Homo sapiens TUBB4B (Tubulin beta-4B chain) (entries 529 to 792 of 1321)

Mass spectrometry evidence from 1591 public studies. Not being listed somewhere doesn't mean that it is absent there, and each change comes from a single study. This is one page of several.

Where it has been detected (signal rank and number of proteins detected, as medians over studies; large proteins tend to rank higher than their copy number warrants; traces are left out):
• naive B cells; rank 120 of 3300 (2 studies, 45 to 200)
• skeletal muscle organoids; rank 66 of 920 (1 study)
• placenta; rank 87 of 1600 (3 studies, 50 to 670)
• A431 cells; rank 170 of 6200 (4 studies, 13 to 510)
• metastatic pancreatic ductal adenocarcinoma tumor; rank 180 of 7000 (1 study)
• A375R cells; rank 160 of 5600 (1 study)
• rectal cancer; rank 140 of 4000 (1 study)
• tumor-associated macrophages; rank 160 of 4700 (2 studies, 42 to 270)
• primary hepatocytes; rank 170 of 5400 (2 studies, 130 to 210)
• uterine fluid; rank 110 of 2400 (1 study)
• B cells; rank 110 of 2400 (2 studies, 4 to 220)
• heart; rank 110 of 2400 (6 studies, 63 to 260)
• sputum; rank 80 of 1200 (4 studies, 68 to 150)
• ABC-1 cells; rank 140 of 3300 (1 study)
• hepatocytes; rank 140 of 3400 (6 studies, 73 to 590)
• muscle-tendon tissue; rank 130 of 3000 (1 study)
• brain capillary; rank 47 of 390 (1 study)
• iPSC-derived skeletal muscle cells; rank 82 of 1200 (1 study)
• OMM2.5 cells; rank 140 of 3400 (1 study)
• SD-1 cells; rank 180 of 5700 (1 study)
• tear fluid and conjunctival cells; rank 81 of 1100 (1 study)
• glomerulus; rank 100 of 1600 (6 studies, 37 to 330)
• bronchoalveolar lavage fluid; rank 110 of 1800 (5 studies, 15 to 350)
• PLB-985 cells; rank 190 of 5900 (1 study)
• intestinal organoids; rank 86 of 1200 (2 studies, 21 to 150)
• left ventricle myocardium; rank 130 of 2700 (3 studies, 60 to 280)
• pancreatic cancer cells; rank 200 of 6300 (3 studies, 160 to 1200)
• trigeminal ganglion; rank 120 of 2300 (1 study)
• SIG-M5 cells; rank 200 of 5800 (1 study)
• A673 cells; rank 200 of 5900 (2 studies, 35 to 360)
• adrenal gland; rank 190 of 5600 (2 studies, 65 to 320)
• SUM159PT cells; rank 190 of 5400 (4 studies, 10 to 570)
• MM6 cells; rank 200 of 5900 (1 study)
• colorectal cancer organoids; rank 180 of 4600 (4 studies, 120 to 2200)
• SK-MEL-2 cells; rank 210 of 6600 (1 study)
• SET-2 cells; rank 200 of 5900 (1 study)
• patient-derived tumoroids; rank 220 of 6600 (1 study)
• myocardium; rank 140 of 2800 (1 study)
• oral squamous cell carcinoma tissue; rank 110 of 1700 (1 study)
• 2-cell embryo; rank 210 of 6100 (1 study)
• Ramos cells; rank 180 of 4500 (5 studies, 8 to 200)
• SKM-1 cells; rank 220 of 6000 (1 study)
• amnion; rank 130 of 2100 (1 study)
• LPS141 cells; rank 230 of 6600 (1 study)
• cerebral arteries; rank 58 of 430 (1 study)
• soleus muscle; rank 210 of 5800 (1 study)
• iPSC-derived dopaminergic neurons; rank 260 of 8800 (1 study)
• melanoma tumor; rank 150 of 2700 (1 study)
• retinal pigment epithelium; rank 240 of 7100 (1 study)
• germinal vesicle oocytes; rank 220 of 6000 (1 study)
• monocyte-derived mature dendritic cells; rank 180 of 3900 (1 study)
• skeletal muscle fibers; rank 130 of 2200 (7 studies, 70 to 320)
• endometrial stromal cells; rank 100 of 1300 (1 study)
• melanoma; rank 250 of 7300 (3 studies, 210 to 290)
• NCI-H2030 cells; rank 220 of 5600 (2 studies, 9 to 430)
• blood neutrophils; rank 180 of 3900 (8 studies, middle half 75 to 330)
• KG-1 cells; rank 230 of 6000 (1 study)
• UT-7 cells; rank 220 of 5900 (1 study)
• colon submucosa/wall; rank 160 of 3000 (1 study)
• embryo; rank 100 of 1200 (1 study)
• monocyte-derived mature dendritic cells (Homo sapiens with Human alphaherpesvirus 2); rank 190 of 3900 (1 study)
• EOL-1 cells; rank 230 of 5900 (1 study)
• skeletal muscle; rank 140 of 2100 (17 studies, middle half 130 to 200)
• monocyte-derived mature dendritic cells (Homo sapiens with Human alphaherpesvirus 1); rank 190 of 3900 (1 study)
• outer annulus fibrosus; rank 120 of 1500 (1 study)
• OCI-AML3 cells; rank 200 of 4300 (3 studies, 18 to 300)
• mature monocyte-derived dendritic cells; rank 190 of 3800 (1 study)
• skin; rank 130 of 1800 (14 studies, middle half 50 to 340)
• UPMD2 cells; rank 180 of 3200 (1 study)
• visceral adipose tissue; rank 150 of 2300 (3 studies, 58 to 200)
• mature monocyte-derived dendritic cells (Homo sapiens with human herpesvirus 2); rank 200 of 3800 (1 study)
• HAP1 cells; rank 270 of 7000 (10 studies, middle half 63 to 340)
• thymus; rank 190 of 3100 (1 study)
• tear fluid; rank 170 of 2400 (7 studies, 75 to 970)
• liver spheroids; rank 130 of 1500 (1 study)
• stratum corneum; rank 210 of 3500 (1 study)
• mature monocyte-derived dendritic cells (Homo sapiens with human herpesvirus 1); rank 210 of 3800 (1 study)
• Hs 578T cells; rank 260 of 5600 (2 studies, 230 to 290)
• BT12 cells; rank 170 of 2400 (1 study)
• RS4;11 cells; rank 270 of 5800 (1 study)
• anus; rank 180 of 2600 (1 study)
• N/TERT-1 keratinocytes; rank 300 of 6900 (1 study)
• cardiac organoids; rank 260 of 5000 (2 studies, 210 to 300)
• differentiated neural progenitor cells; rank 280 of 5900 (1 study)
• seminal vesicle; rank 160 of 1800 (1 study)
• meibomian gland carcinoma cells; rank 220 of 3800 (1 study)
• gingival epithelial cells; rank 130 of 1100 (1 study)
• HEL92.1.7 cells; rank 290 of 5800 (1 study)
• breast; rank 160 of 1900 (4 studies, 42 to 280)
• BT-549 cells; rank 290 of 5900 (4 studies, 8 to 920)
• WM989-A6-G3 cells; rank 64 of 280 (1 study)
• OV81.2 cells; rank 320 of 7200 (1 study)
• maternal-fetal contact region; rank 130 of 1200 (1 study)
• bone marrow plasma cells; rank 240 of 3900 (1 study)
• A1847 cells; rank 260 of 4400 (1 study)
• glioblastoma stem cells; rank 210 of 2900 (2 studies, 35 to 390)
• exocrine pancreas parenchyma; rank 200 of 2500 (1 study)
• blood platelets; rank 180 of 1900 (3 studies, 80 to 320)
• HL-60 cells; rank 240 of 3600 (4 studies, 20 to 340)
• thrombus; rank 200 of 2300 (1 study)
• MO3.13 cells; rank 170 of 1800 (4 studies, 7 to 910)
• ventricular zone; rank 210 of 2600 (1 study)
• JHOC-5 cells; rank 350 of 6900 (2 studies, 11 to 680)
• A549 cells (Homo sapiens with Influenza A virus); rank 350 of 7100 (4 studies, 13 to 2400)
• aortic smooth muscle cells; rank 310 of 5300 (1 study)
• skin tumor; rank 350 of 6500 (1 study)
• OCI-AML2 cells; rank 310 of 5200 (2 studies, 170 to 460)
• PL-21 cells; rank 340 of 5700 (1 study)
• pancreatic tumor; rank 320 of 5100 (4 studies, 39 to 960)
• low-grade serous ovarian carcinoma cell lines; rank 330 of 5500 (1 study)
• BE(2)-C cells; rank 330 of 5400 (2 studies, 290 to 380)
• exocrine pancreas; rank 350 of 5800 (2 studies, 120 to 580)
• luminal progenitor cells; rank 350 of 5800 (1 study)
• intermediate monocytes; rank 300 of 4100 (1 study)
• sural nerve; rank 140 of 920 (1 study)
• MOLT-4 cells; rank 350 of 5600 (2 studies, 95 to 610)
• Ewing sarcoma xenograft tumors (Homo sapiens with Mus musculus); rank 350 of 5600 (1 study)
• NIH:OVCAR-3 cells; rank 340 of 4900 (1 study)
• U937 cells; rank 350 of 5400 (6 studies, 17 to 3800)
• articular chondrocytes; rank 300 of 4000 (2 studies, 61 to 550)
• placental villi (Homo sapiens with Zika virus); rank 280 of 3200 (1 study)
• cartilage chondrocytes; rank 270 of 3100 (1 study)
• pancreatic stellate cells; rank 160 of 1000 (1 study)
• placenta barrier model; rank 420 of 7000 (1 study)
• D283 Med cells; rank 490 of 9600 (1 study)
• peritoneum; rank 92 of 320 (1 study)
• blood; rank 240 of 2200 (2 studies, 60 to 430)
• medulloblastoma; rank 470 of 7700 (2 studies, 77 to 860)
• macrophages; rank 320 of 3600 (2 studies, 30 to 620)
• Hs68 cells; rank 180 of 1200 (1 study)
• carotid artery; rank 250 of 2200 (1 study)
• UMRC-2 cells; rank 270 of 2400 (1 study)
• peripheral blood mononuclear cells; rank 420 of 5900 (5 studies, 34 to 1900)
• bone marrow mesenchymal stem cells; rank 360 of 4000 (3 studies, 24 to 2600)
• HEK293T cells (Homo sapiens with Human immunodeficiency virus 2); rank 160 of 820 (1 study)
• ME-1 cells; rank 430 of 5800 (1 study)
• HEK293T cells (Homo sapiens with Human immunodeficiency virus 1); rank 160 of 800 (1 study)
• outer foreskin; rank 140 of 600 (1 study)
• inner annulus fibrosus; rank 180 of 970 (1 study)
• mammary epithelial and breast cancer cell lines; rank 380 of 4300 (1 study)
• HCA2 fibroblasts; rank 260 of 2000 (1 study)
• A549 cells (Homo sapiens with Human adenovirus C serotype 5); rank 430 of 5600 (1 study)
• cortical plate; rank 300 of 2600 (1 study)
• NP/inner annulus fibrosus; rank 190 of 990 (1 study)
• 293T cells; rank 440 of 5400 (2 studies, 10 to 870)
• vertebral bone marrow; rank 170 of 760 (1 study)
• nucleus pulposus; rank 180 of 830 (1 study)
• placental villi; rank 340 of 3200 (1 study)
• IGROV1 cells; rank 440 of 5200 (1 study)
• skeletal muscle myotubes; rank 360 of 3400 (2 studies, 15 to 700)
• mammary gland; rank 190 of 950 (1 study)
• inner foreskin; rank 150 of 580 (1 study)
• duodenum; rank 250 of 1500 (1 study)
• sonicate fluid; rank 340 of 2700 (1 study)
• SK-MEL-28 cells; rank 380 of 3100 (1 study)
• craniopharyngioma; rank 410 of 3600 (1 study)
• kidney cortex; rank 380 of 3100 (3 studies, 180 to 470)
• Burkitt lymphoma tumor; rank 470 of 4900 (1 study)
• SaOS-2 cells; rank 500 of 5400 (2 studies, 18 to 990)
• HCCLM3 cells; rank 540 of 5800 (1 study)
• lung alveoli; rank 300 of 1700 (1 study)
• bronchoalveolar lavage fluid (Homo sapiens with Severe acute respiratory syndrome coronavirus 2); rank 200 of 720 (1 study)
• Huh7 cells (Homo sapiens with Severe acute respiratory syndrome coronavirus 2); rank 560 of 5900 (2 studies, 27 to 1100)
• MRC-5 cells (Homo sapiens with Simian adenovirus Y25 with Severe acute respiratory syndrome coronavirus 2); rank 560 of 5900 (1 study)
• lymphoblastoid cells; rank 450 of 3600 (2 studies, 24 to 870)
• gingiva; rank 290 of 1400 (1 study)
• RT-112 cells; rank 390 of 2600 (2 studies, 2 to 770)
• KBM-7 cells; rank 670 of 7500 (1 study)
• bile; rank 350 of 2000 (2 studies, 230 to 460)
• THP-1 macrophages (Homo sapiens with Vaccinia virus); rank 670 of 7200 (1 study)
• WM-266-4 cells; rank 390 of 2500 (1 study)
• Kasumi-1 cells; rank 530 of 4500 (3 studies, 140 to 670)
• Tig120 fibroblasts; rank 470 of 3500 (1 study)
• KURAMOCHI cells; rank 570 of 5100 (1 study)
• mitral valve; rank 440 of 3000 (1 study)
• hair shaft; rank 170 of 440 (3 studies, 49 to 220)
• bile duct; rank 430 of 2800 (2 studies, 140 to 710)
• Calu-3 cells (Homo sapiens with Severe acute respiratory syndrome coronavirus 2); rank 710 of 7400 (3 studies, 89 to 1400)
• coronary artery endothelial cells; rank 430 of 2600 (2 studies, 160 to 700)
• iPSC-derived podocytes; rank 500 of 3400 (1 study)
• HepAD38 cells; rank 570 of 4400 (1 study)
• dermal interstitial fluid; rank 310 of 1300 (1 study)
• synovial fluid; rank 150 of 310 (1 study)
• CaOV3 cells; rank 620 of 5000 (1 study)
• lens; rank 260 of 880 (2 studies, 130 to 400)
• ES-2 cells; rank 630 of 4800 (1 study)
• IMR-90 cells; rank 780 of 7500 (1 study)
• Caco-2 cells (Homo sapiens with Severe acute respiratory syndrome coronavirus 2); rank 650 of 5200 (3 studies, 24 to 860)
• liver microtissues; rank 330 of 1300 (1 study)
• iPS cells; rank 520 of 3400 (5 studies, 9 to 810)
• SW480 and SW620 cells; rank 560 of 3700 (1 study)
• MSTO-211H spheroids; rank 180 of 360 (1 study)
• urine; rank 450 of 2200 (5 studies, 190 to 1400)
• RERF-LC-KJ cells; rank 550 of 3300 (1 study)
• iPSC-derived astrocytes (Homo sapiens with JC polyomavirus); rank 860 of 7600 (1 study)
• BPH1 cells; rank 390 of 1600 (1 study)
• OCI-Ly1 cells; rank 890 of 7900 (1 study)
• 293T cells (Homo sapiens with Severe acute respiratory syndrome coronavirus 2); rank 870 of 7600 (1 study)
• kidney stone; rank 200 of 400 (1 study)
• urinary bladder; rank 410 of 1600 (1 study)
• metastatic tumor; rank 470 of 2100 (1 study)
• GSC456 glioblastoma stem cells; rank 880 of 7000 (1 study)
• intracranial artery; rank 220 of 420 (1 study)
• THP-1 cells (Homo sapiens with Mycobacterium marinum); rank 600 of 3100 (1 study)
• pancreatic stroma; rank 490 of 2000 (1 study)
• drain fluid; rank 420 of 1500 (1 study)
• bladder cancer cell lines; rank 770 of 4900 (1 study)
• LNCaP-abl cells; rank 480 of 1900 (1 study)
• acute myeloid leukemia cells; rank 750 of 4300 (1 study)
• fibroblasts (Homo sapiens with Human betaherpesvirus 5); rank 960 of 6900 (1 study)
• carotid atherosclerotic plaque; rank 460 of 1600 (1 study)
• cartilage; rank 290 of 620 (1 study)
• 3D bone model; rank 680 of 3300 (1 study)
• NCI-H292 cells; rank 530 of 2000 (1 study)
• OSU-CLL cells; rank 350 of 840 (1 study)
• adipocytes; rank 750 of 3700 (2 studies, 480 to 1000)
• mature scar; rank 460 of 1400 (1 study)
• infected red blood cells (Plasmodium falciparum with Homo sapiens); rank 540 of 1900 (1 study)
• blood plasma; rank 350 of 790 (4 studies, 62 to 670)
• myospheres; rank 630 of 2500 (1 study)
• TIG-3 cells; rank 1000 of 6700 (1 study)
• UM-UC-3 cells; rank 820 of 4100 (2 studies, 310 to 1300)
• urothelial tumoroids; rank 800 of 3800 (1 study)
• SeAx cells; rank 780 of 3500 (1 study)
• amniotic fluid cells; rank 560 of 1800 (3 studies, 290 to 1100)
• Ishikawa cells; rank 1000 of 5400 (2 studies, 4 to 2000)
• coronary artery; rank 410 of 880 (1 study)
• urothelial tumor cells; rank 860 of 3700 (1 study)
• Calu-3 cells; rank 1200 of 7400 (2 studies, 90 to 2400)
• cancer cell lines; rank 1200 of 6900 (2 studies, 16 to 2400)
• cancer-associated fibroblasts; rank 1200 of 6700 (2 studies, 12 to 2400)
• endothelial cells; rank 960 of 4300 (1 study)
• internal thoracic artery endothelial cells; rank 810 of 3000 (1 study)
• medulla-derived Silk-Ovarioids; rank 360 of 580 (1 study)
• synovial membrane; rank 1200 of 7000 (1 study)
• CD4+CCR6+ T cells; rank 1100 of 5000 (1 study)
• cerebral thrombus; rank 350 of 530 (1 study)
• OVSAHO cells; rank 1100 of 5000 (1 study)
• HFF cells infected with parasites (Toxoplasma gondii with Homo sapiens); rank 1000 of 4000 (1 study)
• cortex-derived Silk-Ovarioids; rank 380 of 580 (1 study)
• OKF6/TERT1 cells; rank 1000 of 4100 (1 study)
• aqueous humor; rank 580 of 1300 (2 studies, 360 to 790)
• HLE-B3 cells; rank 1100 of 4600 (1 study)
• OV231 cells; rank 1400 of 7200 (1 study)
• OMM2.3 cells; rank 960 of 3300 (1 study)
• PEO1 cells; rank 1300 of 6300 (1 study)
• chorionic villi; rank 570 of 1100 (2 studies, 260 to 880)
• VM-Cub-1 cells; rank 880 of 2400 (1 study)
• RC-K8 cells; rank 1600 of 7800 (1 study)
• mammary xenograft tumor (Homo sapiens with Mus musculus); rank 1700 of 8100 (1 study)
• astrocytes (Homo sapiens with Severe acute respiratory syndrome coronavirus 2); rank 1500 of 5600 (1 study)
• lung microvascular endothelial cells; rank 1400 of 4600 (1 study)
• spleen; rank 1200 of 3200 (1 study)
• pericytes (Homo sapiens with Severe acute respiratory syndrome coronavirus 2); rank 1700 of 6500 (1 study)
• feces (microbial community with Homo sapiens); rank 830 of 1600 (1 study)
• ACH-3P cells; rank 1100 of 2600 (1 study)
• pericytes (Homo sapiens with Human immunodeficiency virus 1 with Severe acute respiratory syndrome coronavirus 2); rank 1800 of 6500 (1 study)
• Huh7 cells (Homo sapiens with SARS coronavirus); rank 1800 of 6500 (1 study)
• Huh7 cells (Homo sapiens with MERS coronavirus); rank 1800 of 6900 (1 study)
• decidua; rank 980 of 1900 (1 study)
• RD cells (Homo sapiens with Enterovirus A71); rank 1200 of 2600 (1 study)
• Hep3B2.1-7 cells; rank 1900 of 6600 (1 study)
• astrocytes (Homo sapiens with Human immunodeficiency virus 1 with Severe acute respiratory syndrome coronavirus 2); rank 1800 of 5600 (1 study)
• iPSC-derived neural stem cells (Homo sapiens with Zika virus); rank 940 of 1500 (1 study)